== Homo sapiens Zinc finger protein 202 (ZNF202) [O95125] ==

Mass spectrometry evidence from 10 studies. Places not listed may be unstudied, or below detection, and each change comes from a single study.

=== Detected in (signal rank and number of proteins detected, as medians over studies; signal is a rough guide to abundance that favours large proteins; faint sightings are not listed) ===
- D283 Med cells  #6200 of 9600 (1 study)

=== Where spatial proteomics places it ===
- nucleus  NCI-H1975 cells, NCI-H727 cells

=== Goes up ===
- day 7 of neuronal differentiation vs undifferentiated iPSCs [human KOLF2.1J iPSCs differentiated into neurons in culture]: 1.7x (n=5)
- large cell neuroendocrine carcinoma vs adenocarcinoma [early-stage non-small cell lung cancer tumours]: 1.4x (n=10)

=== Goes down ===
- day 1 vs day 0 of neuronal differentiation [H9 human embryonic stem cells differentiating into induced neurons by NGN2 induction]: 1.7x (n=2)
- day 2 vs day 0 of neuronal differentiation [H9 human embryonic stem cells differentiating into induced neurons by NGN2 induction]: 2.2x (n=2)
- day 4 vs day 0 of neuronal differentiation [H9 human embryonic stem cells differentiating into induced neurons by NGN2 induction]: 1.9x (n=2)
- day 6 vs day 0 of neuronal differentiation [H9 human embryonic stem cells differentiating into induced neurons by NGN2 induction]: 1.9x (n=2); this study has 3 more such comparisons
- day 17 of differentiation vs day 0 [human induced pluripotent stem cells differentiated into keratinocytes in culture]: 2.5x (n=5)
- day 14 of neuronal differentiation vs undifferentiated iPSCs [human KOLF2.1J iPSCs differentiated into neurons in culture]: 3.9x (n=5)

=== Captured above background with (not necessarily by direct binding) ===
- anti-SUMO2/3 IP vs control IgG IP, in wild-type cells [immunoprecipitates from human U2OS cells]: quantified only in WT SUMO2/3 IP (n=3)
- anti-SUMO2/3 IP vs control IgG IP, in SENP3 knockout cells [immunoprecipitates from human U2OS cells]: quantified only in KO SUMO2/3 IP (n=3)

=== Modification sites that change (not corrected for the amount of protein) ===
- S33 phosphorylation (O95125): copanlisib plus subasumstat (24 h) vs vehicle control (24 h) [human pancreatic ductal adenocarcinoma cells]: 1.7x lower (n=3)
- S466 phosphorylation (O95125): 8 days vs 0 min of differentiation [human pluripotent stem cells differentiating into cerebral organoids]: 1.6x lower (n=4)
- T465 phosphorylation (O95125): DYRK1A(WT)-SFB overexpression vs parental [human RPE-1 retinal pigment epithelial cells]: 1.8x lower (n=4)
- T465 phosphorylation (O95125): kinase-dead DYRK1A(K188R)-SFB vs wild-type DYRK1A-SFB overexpression [human RPE-1 retinal pigment epithelial cells]: 1.6x higher (n=4)